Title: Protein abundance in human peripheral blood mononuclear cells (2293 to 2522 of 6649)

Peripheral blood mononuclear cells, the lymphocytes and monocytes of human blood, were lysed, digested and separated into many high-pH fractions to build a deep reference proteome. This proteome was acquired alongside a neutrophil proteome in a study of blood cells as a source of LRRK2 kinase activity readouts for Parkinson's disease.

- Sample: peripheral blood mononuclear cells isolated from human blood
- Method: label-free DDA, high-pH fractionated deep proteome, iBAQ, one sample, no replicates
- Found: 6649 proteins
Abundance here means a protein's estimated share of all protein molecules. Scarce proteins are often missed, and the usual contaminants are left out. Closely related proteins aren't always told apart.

- RABL6, Rab-like protein 6 [Q3YEC7]: 29 ppm
- RBPMS2, RNA-binding protein with multiple splicing 2 [Q6ZRY4]: 29 ppm
- SDC4, Syndecan-4 [P31431]: 29 ppm
- GSTT1, Glutathione S-transferase theta-1 [P30711]: 29 ppm
- KPNA4, Importin subunit alpha-3 [O00629]: 29 ppm
- PRKG1, cGMP-dependent protein kinase 1 [Q13976]: 29 ppm
- HIKESHI, Protein Hikeshi [Q53FT3]: 29 ppm
- SNX18, Sorting nexin-18 [Q96RF0]: 29 ppm
- TRAF3IP3, TRAF3-interacting JNK-activating modulator [Q9Y228]: 29 ppm
- STX8, Syntaxin-8 [Q9UNK0]: 29 ppm
- WBP11, WW domain-binding protein 11 [Q9Y2W2]: 29 ppm
- USP39, Ubiquitin carboxyl-terminal hydrolase 39 [Q53GS9]: 29 ppm
- DRG2, Developmentally-regulated GTP-binding protein 2 [P55039]: 28 ppm
- ORM2, Alpha-1-acid glycoprotein 2 [P19652]: 28 ppm
- TP53RK, EKC/KEOPS complex subunit TP53RK [Q96S44]: 28 ppm
- AASDHPPT, L-aminoadipate-semialdehyde dehydrogenase-phosphopantetheinyl transferase [Q9NRN7]: 28 ppm
- NT5DC1, 5'-nucleotidase domain-containing protein 1 [Q5TFE4]: 28 ppm
- NOLC1, Nucleolar and coiled-body phosphoprotein 1 [Q14978]: 28 ppm
- MRPS22, Small ribosomal subunit protein mS22 [P82650]: 28 ppm
- LLPH, Protein LLP homolog [Q9BRT6]: 28 ppm
- BAG2, BAG family molecular chaperone regulator 2 [O95816]: 28 ppm
- NUP58, Nucleoporin p58/p45 [Q9BVL2]: 28 ppm
- NAE1, NEDD8-activating enzyme E1 regulatory subunit [Q13564]: 28 ppm
- STT3B, Dolichyl-diphosphooligosaccharide--protein glycosyltransferase subunit STT3B [Q8TCJ2]: 28 ppm
- MRI1, Methylthioribose-1-phosphate isomerase [Q9BV20]: 28 ppm
- RAB3GAP1, Rab3 GTPase-activating protein catalytic subunit [Q15042]: 28 ppm
- CLNS1A, Methylosome subunit pICln [P54105]: 28 ppm
- PDS5B, Sister chromatid cohesion protein PDS5 homolog B [Q9NTI5]: 28 ppm
- FECH, Ferrochelatase, mitochondrial [P22830]: 28 ppm
- RPS6KB1, Ribosomal protein S6 kinase beta-1 [P23443]: 28 ppm
- TRAPPC4, Trafficking protein particle complex subunit 4 [Q9Y296]: 28 ppm
- ERAP2, Endoplasmic reticulum aminopeptidase 2 [Q6P179]: 28 ppm
- IDI1, Isopentenyl-diphosphate Delta-isomerase 1 [Q13907]: 28 ppm
- TIAL1, Nucleolysin TIAR [Q01085]: 28 ppm
- UTRN, Utrophin [P46939]: 28 ppm
- HLA-DPB1, HLA class II histocompatibility antigen, DP beta 1 chain [P04440]: 28 ppm
- ATP6V1D, V-type proton ATPase subunit D [Q9Y5K8]: 28 ppm
- NUP93, Nuclear pore complex protein Nup93 [Q8N1F7]: 28 ppm
- VPS37B, Vacuolar protein sorting-associated protein 37B [Q9H9H4]: 28 ppm
- WNK1, Serine/threonine-protein kinase WNK1 [Q9H4A3]: 28 ppm
- PREB, Guanine nucleotide-exchange factor SEC12 [Q9HCU5]: 28 ppm
- GBP5, Guanylate-binding protein 5 [Q96PP8]: 28 ppm
- HINT3, Adenosine 5'-monophosphoramidase HINT3 [Q9NQE9]: 28 ppm
- IKBKG, NF-kappa-B essential modulator [Q9Y6K9]: 28 ppm
- EIF1AD, Probable RNA-binding protein EIF1AD [Q8N9N8]: 27 ppm
- LGALS3BP, Galectin-3-binding protein [Q08380]: 27 ppm
- WDFY1, WD repeat and FYVE domain-containing protein 1 [Q8IWB7]: 27 ppm
- PLXDC2, Plexin domain-containing protein 2 [Q6UX71]: 27 ppm
- C4BPA, C4b-binding protein alpha chain [P04003]: 27 ppm
- FNTA, Protein farnesyltransferase/geranylgeranyltransferase type-1 subunit alpha [P49354]: 27 ppm
- ITIH2, Inter-alpha-trypsin inhibitor heavy chain H2 [P19823]: 27 ppm
- LAGE3, EKC/KEOPS complex subunit LAGE3 [Q14657]: 27 ppm
- ABI3, ABI gene family member 3 [Q9P2A4]: 27 ppm
- DDX42, ATP-dependent RNA helicase DDX42 [Q86XP3]: 27 ppm
- HTRA2, Serine protease HTRA2, mitochondrial [O43464]: 27 ppm
- MAX, Protein max [P61244]: 27 ppm
- ORAI1, Calcium release-activated calcium channel protein 1 [Q96D31]: 27 ppm
- TOM1, Target of Myb1 membrane trafficking protein [O60784]: 27 ppm
- CHMP5, Charged multivesicular body protein 5 [Q9NZZ3]: 27 ppm
- FKBP11, Peptidyl-prolyl cis-trans isomerase FKBP11 [Q9NYL4]: 27 ppm
- AP3M1, AP-3 complex subunit mu-1 [Q9Y2T2]: 27 ppm
- SWAP70, Switch-associated protein 70 [Q9UH65]: 27 ppm
- UBE2F, NEDD8-conjugating enzyme UBE2F [Q969M7]: 27 ppm
- ARL6IP6, ADP-ribosylation factor-like protein 6-interacting protein 6 [Q8N6S5]: 27 ppm
- PPIE, Peptidyl-prolyl cis-trans isomerase E [Q9UNP9]: 27 ppm
- LYRM7, Complex III assembly factor LYRM7 [Q5U5X0]: 27 ppm
- PLA2G4A, Cytosolic phospholipase A2 [P47712]: 27 ppm
- COQ5, 2-methoxy-6-polyprenyl-1,4-benzoquinol methylase, mitochondrial [Q5HYK3]: 27 ppm
- RFTN1, Raftlin [Q14699]: 26 ppm
- PPP1CC, Serine/threonine-protein phosphatase PP1-gamma catalytic subunit [P36873]: 26 ppm
- TRIP10, Cdc42-interacting protein 4 [Q15642]: 26 ppm
- NAA50, N-alpha-acetyltransferase 50 [Q9GZZ1]: 26 ppm
- AAK1, AP2-associated protein kinase 1 [Q2M2I8]: 26 ppm
- SCCPDH, Saccharopine dehydrogenase-like oxidoreductase [Q8NBX0]: 26 ppm
- MOGS, Mannosyl-oligosaccharide glucosidase [Q13724]: 26 ppm
- AHCYL1, S-adenosylhomocysteine hydrolase-like protein 1 [O43865]: 26 ppm
- PIP4K2C, Phosphatidylinositol 5-phosphate 4-kinase type-2 gamma [Q8TBX8]: 26 ppm
- CSDE1, Cold shock domain-containing protein E1 [O75534]: 26 ppm
- NOL7, U3 small nucleolar RNA-associated protein NOL7 [Q9UMY1]: 26 ppm
- ATP8A1, Phospholipid-transporting ATPase IA [Q9Y2Q0]: 26 ppm
- SRPRA, Signal recognition particle receptor subunit alpha [P08240]: 26 ppm
- TOP2B, DNA topoisomerase 2-beta [Q02880]: 26 ppm
- TRNT1, CCA tRNA nucleotidyltransferase 1, mitochondrial [Q96Q11]: 26 ppm
- SSU72, RNA polymerase II subunit A C-terminal domain phosphatase SSU72 [Q9NP77]: 26 ppm
- LPCAT2, Lysophosphatidylcholine acyltransferase 2 [Q7L5N7]: 26 ppm
- TAB1, TGF-beta-activated kinase 1 and MAP3K7-binding protein 1 [Q15750]: 26 ppm
- PIK3CD, Phosphatidylinositol 4,5-bisphosphate 3-kinase catalytic subunit delta isoform [O00329]: 26 ppm
- PRXL2B, Prostamide/prostaglandin F synthase [Q8TBF2]: 26 ppm
- PRRC1, Protein PRRC1 [Q96M27]: 26 ppm
- TBC1D10C, Carabin [Q8IV04]: 26 ppm
- HLA-DQB1, HLA class II histocompatibility antigen, DQ beta 1 chain [P01920]: 26 ppm
- POLDIP3, Polymerase delta-interacting protein 3 [Q9BY77]: 26 ppm
- MRPS14, Small ribosomal subunit protein uS14m [O60783]: 26 ppm
- HMGN5, High mobility group nucleosome-binding domain-containing protein 5 [P82970]: 26 ppm
- RING1, E3 ubiquitin-protein ligase RING1 [Q06587]: 26 ppm
- SNX17, Sorting nexin-17 [Q15036]: 26 ppm
- GTF2B, Transcription initiation factor IIB [Q00403]: 26 ppm
- NPC2, NPC intracellular cholesterol transporter 2 [P61916]: 26 ppm
- RANBP3, Ran-binding protein 3 [Q9H6Z4]: 26 ppm
- STX17, Syntaxin-17 [P56962]: 26 ppm
- WASHC3, WASH complex subunit 3 [Q9Y3C0]: 26 ppm
- TACC1, Transforming acidic coiled-coil-containing protein 1 [O75410]: 26 ppm
- FAM32A, Protein FAM32A [Q9Y421]: 25 ppm
- FIP1L1, Pre-mRNA 3'-end-processing factor FIP1 [Q6UN15]: 25 ppm
- DAB2, Disabled homolog 2 [P98082]: 25 ppm
- AKR1C3/AKR1C1, Aldo-keto reductase family 1 member C3 [P42330]: 25 ppm
- SARG, Specifically androgen-regulated gene protein [Q9BW04]: 25 ppm
- DNM1, Dynamin-1 [Q05193]: 25 ppm
- SCYL2, SCY1-like protein 2 [Q6P3W7]: 25 ppm
- P3H1, Prolyl 3-hydroxylase 1 [Q32P28]: 25 ppm
- BRD4, Bromodomain-containing protein 4 [O60885]: 25 ppm
- NUBP1, Cytosolic Fe-S cluster assembly factor NUBP1 [P53384]: 25 ppm
- GOLPH3, Golgi phosphoprotein 3 [Q9H4A6]: 25 ppm
- NFATC2, Nuclear factor of activated T-cells, cytoplasmic 2 [Q13469]: 25 ppm
- EMC8, ER membrane protein complex subunit 8 [O43402]: 25 ppm
- C9orf78, Splicing factor C9orf78 [Q9NZ63]: 25 ppm
- F2, Prothrombin [P00734]: 25 ppm
- NPTN, Neuroplastin [Q9Y639]: 25 ppm
- KYAT3, Kynurenine--oxoglutarate transaminase 3 [Q6YP21]: 25 ppm
- EIPR1, EARP and GARP complex-interacting protein 1 [Q53HC9]: 25 ppm
- NRDC, Nardilysin [O43847]: 25 ppm
- RNASEH2B, Ribonuclease H2 subunit B [Q5TBB1]: 25 ppm
- VPS13C, Intermembrane lipid transfer protein VPS13C [Q709C8]: 25 ppm
- ASMTL, Probable bifunctional dTTP/UTP pyrophosphatase/methyltransferase protein [O95671]: 25 ppm
- ELF1, ETS-related transcription factor Elf-1 [P32519]: 25 ppm
- MMTAG2, Multiple myeloma tumor-associated protein 2 [Q9BU76]: 25 ppm
- SLC1A5, Neutral amino acid transporter B(0) [Q15758]: 25 ppm
- FES, Tyrosine-protein kinase Fes/Fps [P07332]: 25 ppm
- GAK, Cyclin-G-associated kinase [O14976]: 25 ppm
- IFIT5, Interferon-induced protein with tetratricopeptide repeats 5 [Q13325]: 25 ppm
- GNAS, Guanine nucleotide-binding protein G(s) subunit alpha isoforms short [P63092]: 25 ppm
- RPS6KA1, Ribosomal protein S6 kinase alpha-1 [Q15418]: 25 ppm
- ADAR, Double-stranded RNA-specific adenosine deaminase [P55265]: 25 ppm
- BTF3, Transcription factor BTF3 [P20290]: 25 ppm
- ATG7, Ubiquitin-like modifier-activating enzyme ATG7 [O95352]: 25 ppm
- GUCY1B1, Guanylate cyclase soluble subunit beta-1 [Q02153]: 25 ppm
- RABGAP1, Rab GTPase-activating protein 1 [Q9Y3P9]: 25 ppm
- A2M, Alpha-2-macroglobulin [P01023]: 25 ppm
- ARL1, ADP-ribosylation factor-like protein 1 [P40616]: 25 ppm
- NDUFB8, NADH dehydrogenase [ubiquinone] 1 beta subcomplex subunit 8, mitochondrial [O95169]: 25 ppm
- PSMD14, 26S proteasome non-ATPase regulatory subunit 14 [O00487]: 25 ppm
- INAFM2, Putative transmembrane protein INAFM2 [P0DMQ5]: 25 ppm
- BET1L, BET1-like protein [Q9NYM9]: 25 ppm
- CUL3, Cullin-3 [Q13618]: 24 ppm
- JAGN1, Protein jagunal homolog 1 [Q8N5M9]: 24 ppm
- NAA15, N-alpha-acetyltransferase 15, NatA auxiliary subunit [Q9BXJ9]: 24 ppm
- PPP1R12C, Protein phosphatase 1 regulatory subunit 12C [Q9BZL4]: 24 ppm
- CDK11A/CDK11B, Cyclin-dependent kinase 11A [Q9UQ88]: 24 ppm
- DARS2, Aspartate--tRNA ligase, mitochondrial [Q6PI48]: 24 ppm
- BST2, Bone marrow stromal antigen 2 [Q10589]: 24 ppm
- LNPEP, Leucyl-cystinyl aminopeptidase [Q9UIQ6]: 24 ppm
- DNAJC3, DnaJ homolog subfamily C member 3 [Q13217]: 24 ppm
- MAPK3, Mitogen-activated protein kinase 3 [P27361]: 24 ppm
- IRF2BP2, Interferon regulatory factor 2-binding protein 2 [Q7Z5L9]: 24 ppm
- RASA1, Ras GTPase-activating protein 1 [P20936]: 24 ppm
- NRF1, Nuclear respiratory factor 1 [Q16656]: 24 ppm
- TRIM21, E3 ubiquitin-protein ligase TRIM21 [P19474]: 24 ppm
- HTATSF1, 17S U2 SnRNP complex component HTATSF1 [O43719]: 24 ppm
- ACAP2, Arf-GAP with coiled-coil, ANK repeat and PH domain-containing protein 2 [Q15057]: 24 ppm
- ACSL4, Long-chain-fatty-acid--CoA ligase 4 [O60488]: 24 ppm
- PUF60, Poly(U)-binding-splicing factor PUF60 [Q9UHX1]: 24 ppm
- HSBP1, Heat shock factor-binding protein 1 [O75506]: 24 ppm
- UBXN4, UBX domain-containing protein 4 [Q92575]: 24 ppm
- NFKB2, Nuclear factor NF-kappa-B p100 subunit [Q00653]: 24 ppm
- PDE3A, cGMP-inhibited 3',5'-cyclic phosphodiesterase 3A [Q14432]: 24 ppm
- MBD2, Methyl-CpG-binding domain protein 2 [Q9UBB5]: 24 ppm
- SNRNP27, U4/U6.U5 small nuclear ribonucleoprotein 27 kDa protein [Q8WVK2]: 24 ppm
- PTK2, Focal adhesion kinase 1 [Q05397]: 24 ppm
- BZW2, eIF5-mimic protein 1 [Q9Y6E2]: 24 ppm
- EML3, Echinoderm microtubule-associated protein-like 3 [Q32P44]: 24 ppm
- CD81, CD81 antigen [P60033]: 24 ppm
- TNPO3, Transportin-3 [Q9Y5L0]: 24 ppm
- GFPT1, Glutamine--fructose-6-phosphate aminotransferase [isomerizing] 1 [Q06210]: 24 ppm
- TYROBP, TYRO protein tyrosine kinase-binding protein [O43914]: 24 ppm
- STAT2, Signal transducer and activator of transcription 2 [P52630]: 24 ppm
- NCKAP1, Nck-associated protein 1 [Q9Y2A7]: 24 ppm
- LSM14A, Protein LSM14 homolog A [Q8ND56]: 24 ppm
- PRMT1, Protein arginine N-methyltransferase 1 [Q99873]: 24 ppm
- SRP19, Signal recognition particle 19 kDa protein [P09132]: 24 ppm
- SMARCA2, SWI/SNF-related matrix-associated actin-dependent regulator of chromatin subfamily A member 2 [P51531]: 24 ppm
- HUWE1, E3 ubiquitin-protein ligase HUWE1 [Q7Z6Z7]: 24 ppm
- PPP2R2A, Serine/threonine-protein phosphatase 2A 55 kDa regulatory subunit B alpha isoform [P63151]: 24 ppm
- OAS2, 2'-5'-oligoadenylate synthase 2 [P29728]: 24 ppm
- UMAD1, UBAP1-MVB12-associated (UMA)-domain containing protein 1 [C9J7I0]: 24 ppm
- SLC44A1, Choline transporter-like protein 1 [Q8WWI5]: 24 ppm
- EEFSEC, Selenocysteine-specific elongation factor [P57772]: 24 ppm
- CDKN2AIP, CDKN2A-interacting protein [Q9NXV6]: 24 ppm
- MMGT1, ER membrane protein complex subunit 5 [Q8N4V1]: 24 ppm
- SERPINF2, Alpha-2-antiplasmin [P08697]: 24 ppm
- UNC45A, Protein unc-45 homolog A [Q9H3U1]: 24 ppm
- EPN1, Epsin-1 [Q9Y6I3]: 24 ppm
- SCAMP1, Secretory carrier-associated membrane protein 1 [O15126]: 24 ppm
- NUP43, Nucleoporin Nup43 [Q8NFH3]: 24 ppm
- C4A/C4B, Complement C4-A [P0C0L4]: 24 ppm
- MRPL34, Large ribosomal subunit protein bL34m [Q9BQ48]: 24 ppm
- HBD, Hemoglobin subunit delta [P02042]: 24 ppm
- SLTM, SAFB-like transcription modulator [Q9NWH9]: 24 ppm
- SMARCB1, SWI/SNF-related matrix-associated actin-dependent regulator of chromatin subfamily B member 1 [Q12824]: 23 ppm
- HACD3, Very-long-chain (3R)-3-hydroxyacyl-CoA dehydratase 3 [Q9P035]: 23 ppm
- ELOVL1, Very long chain fatty acid elongase 1 [Q9BW60]: 23 ppm
- C11orf98, Uncharacterized protein C11orf98 [E9PRG8]: 23 ppm
- ATL1, Atlastin-1 [Q8WXF7]: 23 ppm
- COX17, Cytochrome c oxidase copper chaperone [Q14061]: 23 ppm
- EPDR1, Mammalian ependymin-related protein 1 [Q9UM22]: 23 ppm
- COQ9, Ubiquinone biosynthesis protein COQ9, mitochondrial [O75208]: 23 ppm
- PDK1, [Pyruvate dehydrogenase (acetyl-transferring)] kinase isozyme 1, mitochondrial [Q15118]: 23 ppm
- DOCK11, Dedicator of cytokinesis protein 11 [Q5JSL3]: 23 ppm
- EBNA1BP2, Probable rRNA-processing protein EBP2 [Q99848]: 23 ppm
- NOMO2/NOMO3, BOS complex subunit NOMO2 [Q5JPE7]: 23 ppm
- RIPOR2, Rho family-interacting cell polarization regulator 2 [Q9Y4F9]: 23 ppm
- AUP1, Lipid droplet-regulating VLDL assembly factor AUP1 [Q9Y679]: 23 ppm
- WASHC2C, WASH complex subunit 2C [Q9Y4E1]: 23 ppm
- STX3, Syntaxin-3 [Q13277]: 23 ppm
- CD300A, CMRF35-like molecule 8 [Q9UGN4]: 23 ppm
- PTER, N-acetyltaurine hydrolase [Q96BW5]: 23 ppm
- RAD50, DNA repair protein RAD50 [Q92878]: 23 ppm
- TBC1D23, TBC1 domain family member 23 [Q9NUY8]: 23 ppm
- NLRX1, NLR family member X1 [Q86UT6]: 23 ppm
- KIAA1143, Uncharacterized protein KIAA1143 [Q96AT1]: 23 ppm
- MRPS25, Small ribosomal subunit protein mS25 [P82663]: 23 ppm
- COLGALT1, Procollagen galactosyltransferase 1 [Q8NBJ5]: 23 ppm
- PMPCB, Mitochondrial-processing peptidase subunit beta [O75439]: 23 ppm
- RABIF, Guanine nucleotide exchange factor MSS4 [P47224]: 23 ppm
- PLCB2, 1-phosphatidylinositol 4,5-bisphosphate phosphodiesterase beta-2 [Q00722]: 23 ppm
- NDUFS7, NADH dehydrogenase [ubiquinone] iron-sulfur protein 7, mitochondrial [O75251]: 23 ppm
- GALNT1, Polypeptide N-acetylgalactosaminyltransferase 1 [Q10472]: 23 ppm
- FAF1, FAS-associated factor 1 [Q9UNN5]: 23 ppm
- MFSD1, Lysosomal dipeptide transporter MFSD1 [Q9H3U5]: 23 ppm
- MECR, Enoyl-[acyl-carrier-protein] reductase, mitochondrial [Q9BV79]: 23 ppm
- MMUT, Methylmalonyl-CoA mutase, mitochondrial [P22033]: 23 ppm